Bacillus subtilis yjcN – Uncharacterized protein YjcN

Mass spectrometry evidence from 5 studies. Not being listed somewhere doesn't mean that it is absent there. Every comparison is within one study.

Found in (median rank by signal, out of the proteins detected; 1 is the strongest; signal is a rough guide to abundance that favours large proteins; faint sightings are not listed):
* pellicle biofilm | rank 1000 of 2500 (1 study)
* cultured cells | rank 940 of 1700 (3 studies, 590 to 970)

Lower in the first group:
* Bacillus subtilis PY79 cells with clean deletion of rsbRA-rsbS and all other stressosome components | 3% ethanol (60 min) vs untreated, in stressosome deletion strain | 1.8× (n=3)